Macaca mulatta PITPNA (Phosphatidylinositol transfer protein alpha isoform)

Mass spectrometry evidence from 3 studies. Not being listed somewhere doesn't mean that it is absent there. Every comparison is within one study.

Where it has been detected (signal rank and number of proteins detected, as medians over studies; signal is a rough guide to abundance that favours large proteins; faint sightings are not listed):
• seminal plasma [#270 of 1600 (1 study)]
• hypothalamus [#690 of 6100 (1 study)]
• superior temporal gyrus [#720 of 6000 (1 study)]
• frontal pole [#780 of 6000 (1 study)]
• entorhinal cortex [#440 of 1300 (1 study)]
• primary visual cortex [#460 of 1200 (1 study)]
• spleen [#1100 of 6400 (1 study)]
• supramarginal gyrus [#1100 of 6200 (1 study)]
• cecum [#1200 of 6500 (1 study)]
• fallopian tube [#1300 of 6400 (1 study)]
• pituitary gland [#1400 of 7200 (1 study)]
• ileocecum [#1200 of 5300 (1 study)]
• dorsolateral prefrontal cortex [#580 of 1100 (1 study)]
• adrenal gland [#1500 of 7100 (1 study)]
• thymus [#1500 of 6800 (1 study)]
• femoral artery [#1100 of 3500 (1 study)]
• hippocampus [#1500 of 5800 (1 study)]
• pancreas [#1500 of 5300 (1 study)]
• duodenum [#1600 of 5900 (1 study)]
• liver [#1400 of 4900 (1 study)]
• aortic arch [#1400 of 4800 (1 study)]
• stomach [#1700 of 6600 (1 study)]
• uterus [#1500 of 4800 (1 study)]
• femoral vein [#1500 of 3300 (1 study)]
• skeletal muscle [#1200 of 2000 (1 study)]
• skin of back [#2400 of 5300 (1 study)]
• kidney [#2700 of 5900 (1 study)]
• ovary [#2500 of 4400 (1 study)]
• facial skin [#2200 of 3400 (1 study)]
• thyroid gland [#2700 of 5000 (1 study)]